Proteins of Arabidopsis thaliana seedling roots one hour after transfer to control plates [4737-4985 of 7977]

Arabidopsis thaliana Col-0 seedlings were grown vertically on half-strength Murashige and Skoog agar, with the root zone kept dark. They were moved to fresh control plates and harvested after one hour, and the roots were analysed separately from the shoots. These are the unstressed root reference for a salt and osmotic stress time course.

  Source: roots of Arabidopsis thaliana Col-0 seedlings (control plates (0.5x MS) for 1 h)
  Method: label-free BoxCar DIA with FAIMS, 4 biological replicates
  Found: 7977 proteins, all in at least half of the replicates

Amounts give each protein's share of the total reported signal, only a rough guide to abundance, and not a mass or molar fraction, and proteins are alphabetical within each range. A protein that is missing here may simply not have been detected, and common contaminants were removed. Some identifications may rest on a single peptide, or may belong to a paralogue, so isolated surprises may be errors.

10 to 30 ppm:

| Gene or accession | Protein name |
| --- | --- |
| ABA2 | Xanthoxin dehydrogenase |
| ABCB27 | ABC transporter B family member 27 |
| ABCI8 | Iron-sulfur cluster assembly SufBD family protein ABCI8, chloroplastic |
| AGAL1 | Alpha-galactosidase 1 |
| AGT3 | Alanine--glyoxylate aminotransferase 2 homolog 2, mitochondrial |
| AHA9 | ATPase 9, plasma membrane-type |
| AHL24 | AT-hook motif nuclear-localized protein 24 |
| APRF1 | Protein ANTHESIS POMOTING FACTOR 1 |
| APUM24 | Pumilio homolog 24 |
| APY1 | Apyrase 1 |
| ARAC1 | Rac-like GTP-binding protein ARAC1 |
| ARP9 | Actin-related protein 9 |
| ASA2 | Anthranilate synthase alpha subunit 2, chloroplastic |
| At1g05700 | Probable LRR receptor-like serine/threonine-protein kinase At1g05700 |
| At1g05720 | selenoprotein family protein |
| At1g07040 | 2-oxoadipate dioxygenase/decarboxylase, chloroplastic |
| At1g07990 | SIT4 phosphatase-associated family protein |
| AT1G09800 | Pseudouridine synthase family protein |
| AT1G15280 | CASC3/Barentsz eIF4AIII binding protein |
| AT1G18700 | DNAJ heat shock N-terminal domain-containing protein |
| At1g19020 | CDP-diacylglycerol-glycerol-3-phosphate 3-phosphatidyltransferase |
| At1g19430 | Probable methyltransferase PMT28 |
| At1g25520 | GDT1-like protein 4 |
| AT1G27540.1 | F-box protein (DUF295) |
| At1g29040 | 50S ribosomal protein L34 |
| AT1G29320 | Transducin/WD40 repeat-like superfamily protein |
| AT1G30880 | Uncharacterized protein |
| AT1G31870.1 | pre-mRNA-splicing factor of RES complex protein |
| At1g43910 | AAA-ATPase At1g43910 |
| At1g44800 | WAT1-related protein At1g44800 |
| AT1G47820 | (thale cress) hypothetical protein |
| At1g53345 | DHHA1 domain protein |
| At1g54790 | GDSL esterase/lipase At1g54790 |
| AT1G55160 | WAS/WASL-interacting family protein |
| AT1G55530.1 | RING/U-box superfamily protein |
| AT1G56230 | enolase (DUF1399) |
| At1g59800 | Cullin-like protein 3 |
| At1g63430 | Probable LRR receptor-like serine/threonine-protein kinase At1g63430 |
| At1g64390 | Endoglucanase 6 |
| AT1G70620 | cyclin-like protein |
| AT1G72340 | NagB/RpiA/CoA transferase-like superfamily protein |
| At1g73180 | Eukaryotic translation initiation factor eIF2A family protein |
| At1g73240 | nucleoporin protein Ndc1-Nup protein |
| AT2G04280.1 | calcium ion-binding protein |
| At2g15220 | Plant basic secretory protein (BSP) family protein |
| At2g18630 | UPF0496 protein At2g18630 |
| At2g20760 | Clathrin light chain 1 |
| AT2G23190.1 | cytochrome P450%2C family 81%2C subfamily D%2C polypeptide 7 |
| At2g24330 | Uncharacterized protein At2g24330 |
| AT2G25670 | (thale cress) hypothetical protein |
| At2g28600 | P-loop containing nucleoside triphosphate hydrolases superfamily protein |
| At2g28960 | Probable LRR receptor-like serine/threonine-protein kinase At2g28960 |
| At2g30105 | LRR repeats and ubiquitin-like domain-containing protein At2g30105 |
| AT2G30840 | 2-oxoglutarate (2OG) and Fe(II)-dependent oxygenase superfamily protein |
| At2g31800 | Integrin-linked protein kinase family |
| At2g34300 | Probable methyltransferase PMT25 |
| At2g36410 | transcriptional activator (DUF662) |
| AT2G44580 | zinc ion binding protein |
| At2g45640 | Histone deacetylase complex subunit SAP18 |
| At2g46900 | transcription factor-like protein |
| At3g03160 | B-cell receptor-associated-like protein |
| At3g03590 | SWIB/MDM2 domain superfamily protein |
| AT3G03610 | ELMO/CED-12 family protein |
| At3g04820 | Pseudouridine synthase family protein |
| At3g05500 | REF/SRPP-like protein At3g05500 |
| AT3G07195 | RPM1-interacting protein 4 (RIN4) family protein |
| At3g09100 | mRNA capping enzyme family protein |
| AT3G13060 | evolutionarily conserved C-terminal region 5 |
| AT3G13230 | RNA-binding KH domain-containing protein |
| At3g13560 | Glucan endo-1,3-beta-glucosidase 4 |
| At3g16190 | Probable inactive nicotinamidase At3g16190 |
| AT3G17365 | S-adenosyl-L-methionine-dependent methyltransferases superfamily protein |
| At3g17420 | Probable receptor-like protein kinase At3g17420 |
| At3g20720 | amino-terminal region of chorein |
| AT3G21600 | Senescence/dehydration-associated protein-like protein |
| AT3G23180 | HR-like lesion-inducing protein-like protein |
| At3g26410 | tRNA modification 11 protein |
| At3g26450 | Polyketide cyclase/dehydrase and lipid transport superfamily protein |
| At3g31950 | nucleic acid-binding/zinc ion-binding protein |
| At3g45740 | hydrolase family protein / HAD-superfamily protein |
| At3g50520 | Phosphoglycerate mutase-like protein 4 |
| At3g56080 | Probable methyltransferase PMT22 |
| AT3G59500 | Integral membrane HRF1 family protein |
| At3g62240 | RING/U-box superfamily protein |
| At3g63000 | NPL4-like protein 1 |
| At4g02360 | transmembrane protein%2C putative (Protein of unknown function%2C DUF538) |
| At4g12070 | Uncharacterized protein At4g12070/F16J13_140 |
| AT4G15020.1 | hAT transposon superfamily |
| AT4G16710 | glycosyltransferase family protein 28 |
| At4g24780 | Probable pectate lyase 18 |
| AT4G24920 | secE/sec61-gamma protein transport protein |
| AT4G28300 | formin-like protein (DUF1421) |
| At4g29490 | Metallopeptidase M24 family protein |
| At4g29590 | S-adenosyl-L-methionine-dependent methyltransferases superfamily protein |
| At4g31930 | Mitochondrial glycoprotein family protein |
| At4g33400 | Vacuolar import/degradation%2C Vid27-related protein |
| AT4G35785 | RNA-binding (RRM/RBD/RNP motifs) family protein |
| AT4G37190 | plasma membrane%2C autoregulation-binding site%2C misato segment II%2C myosin-like%2C tubulin/FtsZ protein |
| AT4G39820 | Tetratricopeptide repeat (TPR)-like superfamily protein |
| AT4G39960.1 | Molecular chaperone Hsp40/DnaJ family protein |
| At5g03660 | transcriptional activator (DUF662) |
| At5g04710 | Zn-dependent exopeptidases superfamily protein |
| AT5G06260.1 | TLD-domain containing nucleolar protein |
| AT5G07360 | Amidase family protein |
| At5g09880 | Splicing factor%2C CC1-like protein |
| At5g11730 | Core-2/I-branching beta-1%2C6-N-acetylglucosaminyltransferase family protein |
| At5g14600 | S-adenosyl-L-methionine-dependent methyltransferases superfamily protein |
| At5g15870 | glycosyl hydrolase family 81 protein |
| AT5G16120 | alpha/beta-Hydrolases superfamily protein |
| At5g17160 | aspartic/glutamic acid-rich protein |
| AT5G18420 | CCR4-NOT transcription complex subunit |
| At5g19130 | GPI transamidase component family protein / Gaa1-like family protein |
| At5g22100 | Probable RNA 3'-terminal phosphate cyclase-like protein |
| AT5G24740 | vacuolar protein sorting-associated protein%2C putative (DUF1162) |
| At5g26880 | tRNA (cytidine(34)-2'-O)-methyltransferase |
| AT5G38900 | Thioredoxin superfamily protein |
| At5g44390 | Berberine bridge enzyme-like 25 |
| At5g49555 | FAD/NAD(P)-binding oxidoreductase family protein |
| At5g53045 | transcription factor |
| AT5G62720.1 | Integral membrane HPP family protein |
| At5g64680 | Mediator-associated protein 2 |
| ATG8A | Autophagy-related protein 8a |
| ATO | Splicing factor SF3a60 homolog |
| AUG7 | AUGMIN subunit 7 |
| B'ALPHA | Serine/threonine protein phosphatase 2A 57 kDa regulatory subunit B' alpha isoform |
| B'GAMMA | Serine/threonine protein phosphatase 2A 59 kDa regulatory subunit B' gamma isoform |
| BCA1 | Beta carbonic anhydrase 1, chloroplastic |
| BIA1 | BAHD acyltransferase BIA1 |
| BSK1 | Serine/threonine-protein kinase BSK1 |
| BSK8 | Serine/threonine-protein kinase BSK8 |
| BUB3.2/BUB3.1 | Mitotic checkpoint protein BUB3.2 |
| C/VIF1 | Cell wall / vacuolar inhibitor of fructosidase 1 |
| CAMTA3 | Calmodulin-binding transcription activator 3 |
| CAND7 | Protein CANDIDATE G-PROTEIN COUPLED RECEPTOR 7 |
| CAR1 | Protein C2-DOMAIN ABA-RELATED 1 |
| CAS1 | Cycloartenol synthase |
| CBSDUF1 | DUF21 domain-containing protein At4g14240 |
| CEL5 | Endoglucanase 3 |
| CHMP1A | ESCRT-related protein CHMP1A |
| CK1 | Probable choline kinase 1 |
| CLSC5 | Probable methyltransferase At1g29790 |
| CML9 | Calmodulin-like protein 9 |
| COG0212 | 5-formyltetrahydrofolate cyclo-ligase-like protein COG0212 |
| COG5 | Conserved oligomeric Golgi complex subunit 5 |
| CPK13 | Calcium-dependent protein kinase 13 |
| CRC | 12S seed storage protein CRC |
| CSN5A | COP9 signalosome complex subunit 5a |
| CSN7 | COP9 signalosome complex subunit 7 |
| DCAF1 | DDB1- and CUL4-associated factor homolog 1 |
| DEK2 | DEK domain-containing chromatin-associated protein 2 |
| DGS1 | Protein DGS1, mitochondrial |
| DRP1B | Phragmoplastin DRP1B |
| EIF4E1 | Eukaryotic translation initiation factor 4E-1 |
| EMB2768 | Tyrosine--tRNA ligase, chloroplastic/mitochondrial |
| FAD2 | Delta(12)-fatty-acid desaturase |
| FAX7 | Protein FATTY ACID EXPORT 7 |
| FHY3 | Protein FAR-RED ELONGATED HYPOCOTYL 3 |
| FUT11 | Glycoprotein 3-alpha-L-fucosyltransferase A |
| GFA2 | Chaperone protein dnaJ GFA2, mitochondrial |
| GH3.15 | Indole-3-acetic acid-amido synthetase GH3.15 |
| GHR1 | LRR receptor-like serine/threonine-protein kinase GHR1 |
| GLO3 | Peroxisomal (S)-2-hydroxyacid oxidase GLO3 |
| gpmA1 | 2,3-bisphosphoglycerate-dependent phosphoglycerate mutase 1 |
| GSTU10 | Glutathione S-transferase U10 |
| GTE9 | Transcription factor GTE9 |
| HAM1 | Histone acetyltransferase of the MYST family 1 |
| HEXO2 | Beta-hexosaminidase 2 |
| HMGA | HMG-Y-related protein A |
| HMGB1 | High mobility group B protein 1 |
| HMGB4 | High mobility group B protein 4 |
| HPCA1 | Leucine-rich repeat receptor protein kinase HPCA1 |
| IPCS2 | Phosphatidylinositol:ceramide inositolphosphotransferase 2 |
| JAL4 | Jacalin-related lectin 4 |
| JMJ30 | Lysine-specific demethylase JMJ30 |
| LFR | Armadillo repeat-containing protein LFR |
| LIS | U4/U6 small nuclear ribonucleoprotein PRP4-like protein |
| LPAT1 | 1-acyl-sn-glycerol-3-phosphate acyltransferase LPAT1, chloroplastic |
| LPP2/LPP3 | Lipid phosphate phosphatase 2 |
| LSH6 | Protein LIGHT-DEPENDENT SHORT HYPOCOTYLS 6 |
| LUH | Transcriptional corepressor LEUNIG_HOMOLOG |
| MBD1 | Methyl-CpG-binding domain-containing protein 1 |
| MBS2 | Protein METHYLENE BLUE SENSITIVITY 2 |
| MCM5 | DNA replication licensing factor MCM5 |
| MED13 | Mediator of RNA polymerase II transcription subunit 13 |
| MPK3 | Mitogen-activated protein kinase 3 |
| MPK8 | Mitogen-activated protein kinase 8 |
| MTB | N6-adenosine-methyltransferase non-catalytic subunit MTB |
| MTR4 | DExH-box ATP-dependent RNA helicase DExH9 |
| NFD5 | Small ribosomal subunit protein mS77 (rPPR2) |
| NPF2.5 | Protein NRT1/ PTR FAMILY 2.5 |
| NRPB7 | DNA-directed RNA polymerase II subunit 7 |
| NUDT20 | Nudix hydrolase 20, chloroplastic |
| PAP4 | Purple acid phosphatase 4 |
| PDIL5-3 | Protein disulfide-isomerase 5-3 |
| PDLP3 | Plasmodesmata-located protein 3 |
| PER25 | Peroxidase 25 |
| petA | Cytochrome f |
| PFD3 | Prefoldin subunit 3 |
| PIP2-6 | Probable aquaporin PIP2-6 |
| PIP5K8 | Phosphatidylinositol 4-phosphate 5-kinase 8 |
| PLDBETA1 | Phospholipase D beta 1 |
| PMDH2 | Malate dehydrogenase 2, peroxisomal |
| PMEI12 | Pectinesterase inhibitor 12 |
| POLD2 | DNA polymerase delta small subunit |
| PP16-2 | 16 kDa phloem protein 2 |
| PRP31 | U4/U6 small nuclear ribonucleoprotein Prp31 homolog |
| PRS2 | Ribose-phosphate pyrophosphokinase 2, chloroplastic |
| PSB27-1 | Photosystem II repair protein PSB27-H1, chloroplastic |
| PSI3 | Protein PSK SIMULATOR 3 |
| QCT | Glutaminyl-peptide cyclotransferase |
| RABA6A | Ras-related protein RABA6a |
| RBL19 | Rhomboid-like protein 19 |
| RDL3 | Probable cysteine protease RDL3 |
| RNS2 | Ribonuclease 2 |
| RPS4 | Small ribosomal subunit protein uS4m |
| SBT1.6 | Subtilisin-like protease SBT1.6 |
| SCPL50 | Serine carboxypeptidase-like 50 |
| SCYL2A | SCY1-like protein 2 A |
| SDR3b | Short-chain dehydrogenase reductase 3b |
| SFR2 | Galactolipid galactosyltransferase SFR2, chloroplastic |
| SGR6 | Protein SHOOT GRAVITROPISM 6 |
| SMC3 | Structural maintenance of chromosomes protein 3 |
| SOT17 | Cytosolic sulfotransferase 17 |
| STL1 | Probable glycosyltransferase STELLO1 |
| SWC4 | SWR1-complex protein 4 |
| SYP81 | Syntaxin-81 |
| THAL | Protein THALLO |
| THO1 | THO complex subunit 1 |
| THY-2 | Bifunctional dihydrofolate reductase-thymidylate synthase 2 |
| TIF3D1 | Eukaryotic translation initiation factor 3 subunit D |
| TNO1 | Trans-Golgi network-localized SYP41-interacting protein 1 |
| TOM2AH1 | Tetraspanin-20 |
| TPR3 | Topless-related protein 3 |
| TPS1 | Alpha,alpha-trehalose-phosphate synthase [UDP-forming] 1 |
| TPS30 | Terpenoid synthase 30 |
| TUBG1/TUBG2 | Tubulin gamma-1 chain |
| TYW1 | S-adenosyl-L-methionine-dependent tRNA 4-demethylwyosine synthase |
| UBP8 | Ubiquitin carboxyl-terminal hydrolase 8 |
| UCC3 | Uclacyanin-3 |
| UGT71C2 | UDP-glycosyltransferase 71C2 |
| UKL1 | Uridine/cytidine kinase UKL1, chloroplastic |
| ULP2B | Probable ubiquitin-like-specific protease 2B |
| VIP4 | Protein LEO1 homolog |
| WHY2 | Single-stranded DNA-binding protein WHY2, mitochondrial |
| XRN4 | 5'-3' exoribonuclease 4 |
| XTH5 | Probable xyloglucan endotransglucosylase/hydrolase protein 5 |
| XXT2 | Xyloglucan 6-xylosyltransferase 2 |
| YCF54 | Protein YCF54, chloroplastic |
| ZW10 | Centromere/kinetochore protein zw10 homolog |